# Whole-cell proteome of Pfa1 immortalized mouse embryonic fibroblasts across ferroptosis treatments (1 to 552 of 2764)

Pfa1 cells are immortalized mouse embryonic fibroblasts in which Gpx4, the glutathione peroxidase that detoxifies lipid peroxides, can be deleted by adding 4-hydroxytamoxifen. This makes them a standard model of ferroptosis, an iron-dependent cell death driven by lipid peroxidation. Here, samples from untreated cells were combined with cells treated for 24 or 48 hours with erastin, which blocks the cystine–glutamate antiporter (system xc⁻) and so depletes glutathione, and with cells given tamoxifen together with the ferroptosis inhibitor liproxstatin-1.

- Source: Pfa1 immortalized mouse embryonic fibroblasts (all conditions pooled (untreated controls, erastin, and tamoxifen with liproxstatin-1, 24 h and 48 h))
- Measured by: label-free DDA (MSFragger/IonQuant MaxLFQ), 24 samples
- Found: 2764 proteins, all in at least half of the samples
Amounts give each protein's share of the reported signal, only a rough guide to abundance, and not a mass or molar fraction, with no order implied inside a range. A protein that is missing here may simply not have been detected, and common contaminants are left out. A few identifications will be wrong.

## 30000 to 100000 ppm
Actg1.

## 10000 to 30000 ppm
Elongation factor 1-alpha 1 (Eef1a1); Glyceraldehyde-3-phosphate dehydrogenase (Gapdh); Histone H2B type 1-H (H2bc9); Histone H4 (H4c16); Heat shock protein HSP 90-beta (Hsp90ab1); Heat shock cognate 71 kDa protein (Hspa8); Plectin (Plec); Tubulin alpha-1A chain (Tuba1a); Tubulin beta-5 chain (Tubb5); Vimentin (Vim).

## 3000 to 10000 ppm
Aldoa; Anxa1; Anxa2; Atp5f1a; Atp5f1b; Cltc; Col1a1; Eef1g; Eef2; Eif4a1; Eno1; Fasn; Flna; H1-2; H2ax; H2az1; H3c15; Hnrnpk; Hnrnpu; Hsp90aa1; Hsp90b1; Hspa5; Hspa9.
Hspd1; Hsph1; Ldha; Lgals1; Lmna; Mdh2; Mybbp1a; Myh9; Ncl; Npm1; P4hb; Pdia3; Pgk1; Phgdh; Pkm; Ppia; Rpl4; Rps27a; Rps3; Rps3a; Rps4x; Rps8; Rpsa.
Serpinh1; Slc25a5; Tpm1.

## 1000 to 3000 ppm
Aars1; Acta2; Actn1; Anxa5; Arhgdia; Calr; Canx; Cct2; Cct3; Cct4; Cct5; Cct6a; Cct7; Cct8; Cfl1; Ckap4.
Ckap5; Col1a2; Cs; Ddx21; Ddx3x; Ddx5; Dync1h1; Eef1b; Eef1d; Eif3a; Eif3b; Eif4g1; Eif5a; Eprs1; Esd; Flnb.
Flnc; Fn1; Fscn1; Gars1; Got2; H1-4; H1-5; Hmgb1; Hnrnpa1; Hnrnpa2b1; Hnrnpa3; Hnrnpab; Hnrnpf; Hnrnpl; Hnrnpm; Hspa4.
Hspe1; Iqgap1; Kpna2; Kpnb1; Lars1; Lrpprc; Lrrc59; Mcm3; Mif; Msn; NARS1; Nes; Nme2; Pa2g4; Pabpc1; Pcbp1.
Pdia6; Pfn1; Pgd; Phb1; Ppp2r1a; Prdx1; Psat1; Ptbp1; Rack1; Ran; Rars1; Rpl10; Rpl10a; Rpl11; Rpl12; Rpl13.
Rpl13a; Rpl14; Rpl15; Rpl17; Rpl18; Rpl18a; Rpl23; Rpl23a; Rpl24; Rpl26; Rpl27; Rpl27a; Rpl28; Rpl3; Rpl5; Rpl6.
Rpl7; Rpl7a; Rpl8; Rplp0; Rplp2; Rps11; Rps12; Rps13; Rps14; Rps16; Rps18; Rps19; Rps2; Rps20; Rps25; Rps5.
Rps6; Rps7; Rps9; Rrbp1; S100a4; Serbp1; Shmt2; Slc25a3; Snd1; Sptan1; Sptbn1; Stip1; Tagln2; Tcp1; Tkt; Tln1.
Tuba4a; Uba1; Vars1; Vcp; Ybx1; Ywhae; Ywhaz.

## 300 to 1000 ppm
Abce1; Abcf1; Acat1; Acly; Aco2; Actb; Actn4; Actr3; Ahcy; Ahsa1; Aimp1; Aldh18a1; Aldh1l2.
Aldh2; Anp32a; Anp32b; Anxa3; Anxa4; Anxa6; Ap2a2; Ap2b1; Apex1; Arcn1; Arpc1b; Asns; Atic.
Atp2a2; Atp5pd; Atp5po; Atxn10; Atxn2l; Bag6; Banf1; Btf3; Bzw1; C1qbp; Cacybp; Cad; Calu.
Cand1; Cap1; Caprin1; Cat; Cbx3; Cdc42; Cdk1; Chd4; Clic1; Cnbp; Cnn3; Col3a1; Col5a1.
Copa; Copb1; Copb2; Copg1; Csde1; Cse1l; Ctps1; Cyb5r3; Cycs; Dars1; Ddb1; Ddx1; Ddx18.
Ddx39b; Dhx15; Dhx9; Dkc1; Dld; Dnaja1; Dnaja2; Dnmt1; Dpysl2; Dut; Eftud2; Ehd1; Eif1.
Eif2s1; Eif2s2; Eif2s3x; Eif3c; Eif3d; Eif3e; Eif3g; Eif3h; Eif3i; Eif3j1; Eif3l; Eif4a3; Eif4b.
Eif4h; Eif6; Elavl1; Erh; Etf1; Fabp5; Fau; Fbl; Fdps; Fh; Fkbp11; Fkbp4; Fubp1.
Fus; G3bp1; G6pdx; Ganab; Gart; Gclm; Gcn1; Gdi2; Glrx3; Gls; Glud1; Gmps; Gnb2.
Gpi; Gsn; Gspt1; Gsto1; H1-0; H1-3; Hdgf; Hdlbp; Hint1; Hist1h2af; Hist2h2aa2; Hmgb2; Hnrnpa0.
Hnrnpc; Hnrnpd; Hnrnph1; Hsd17b12; Hyou1; Iars1; Idh2; Idh3a; Immt; Ipo5; Ipo7; Itgb1; Kars1.
Khdrbs1; Khsrp; Kif5b; Kpna3; Lap3; Larp4; Lima1; Lmnb1; Lrp1; Map1b; Map4; Mapre1; Mars1.
Matr3; Mcm2; Mcm4; Mcm5; Mcm6; Mcm7; Mdh1; Med27; Mthfd1; Mthfd1l; Myh10; Myl12b; Myl6.
Myo1c; Myof; Naa15; Naca; Nap1l1; Nasp; Nedd4; Nme1; Nolc1; Nono; Nop2; Nop56; Nop58.
Nsfl1c; Nsun2; Nudc; Numa1; Ola1; Oxct1; P4ha1; Paics; Park7; Pcbp2; Pck2; Pcna; Pcolce.
Pdap1; Pdcd6ip; Pdia4; Pdlim1; Pds5b; Pfkl; Phb2; Plod3; Pls3; Ppa1; Ppib; Ppid; Ppp1ca.
Ppp1cb; Prdx2; Prpf19; Prpf8; Psma1; Psma5; Psma6; Psma7; Psmc1; Psmc2; Psmc3; Psmc4; Psmc6.
Psmd1; Psmd11; Psmd12; Psmd13; Psmd2; Psmd3; Psmd5; Ptges3; Ptma; Pygb; Rab1A; Rab7a; Rac1.
Ranbp1; Rangap1; Rbbp7; Rbmxl1; Rcc2; Rhoa; Rnh1; Rpl19; Rpl21; Rpl22; Rpl29; Rpl30; Rpl31.
Rpl32; Rpl34; Rpl35; Rpl35a; Rpl36; Rpl36a; Rpl37a; Rpl38; Rpl9; Rplp1; Rpn1; Rpn2; Rps10.
Rps15a; Rps17; Rps23; Rps24; Rps26; Rps27; Rps28; Rrm1; Rsl1d1; Rtn4; Ruvbl1; Ruvbl2; S100a10.
S100a11; S100a6; Sars1; Sdha; Sec31a; Septin11; Septin2; Septin7; Serpinb6; Set; Sf3a1; Sf3b1; Sf3b3.
Sfpq; Slc25a4; Slc3a2; Smarca5; Smc2; Smc4; Snrnp200; Snrpd2; Snu13; Sqstm1; Srm; Srrm2; Srrt.
Srsf1; Srsf2; Srsf3; Srsf6; Srsf7; Ssb; Ssrp1; St13; Supt16h; Syncrip; Tardbp; Tars1; Tcof1.
Tfrc; Tgm2; Timm44; Tmpo; Tnks1bp1; Tnpo1; Top1; Top2a; Tpi1; Tpm4; Tpp2; Tpr; Tpt1.
Trim28; Tubb4b; Tubb6; Tufm; Txnl1; U2af2; Ube2d3; Ube2l3; Ube2n; Ugdh; Uggt1; Umps; Upf1.
Uqcrc1; Uqcrc2; Usp14; Vapa; Vcl; Vdac1; Vdac2; Vdac3; Wdr1; Xpo1; Xpo5; Yars1; Ybx3.
Ywhag; Ywhaq.

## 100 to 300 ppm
Alyref; Eif3m; Rbm14; Rbm3.

Cytoskeletal proteins lead the list, with cytoplasmic actin, vimentin, tubulins, plectin, filamin-A and non-muscle myosin-9 near the top, alongside chaperones, histones, translation factors and glycolytic enzymes. Type I collagen and its ER chaperone Serpin H1 (HSP47) rank highly, as expected for fibroblasts. Because the samples span several treatments, including dying cells, this ranking is an average over control and stressed states rather than a resting-cell profile. All replicates come from a single cell line, and each culture was injected twice, so the replicate count includes technical repeats.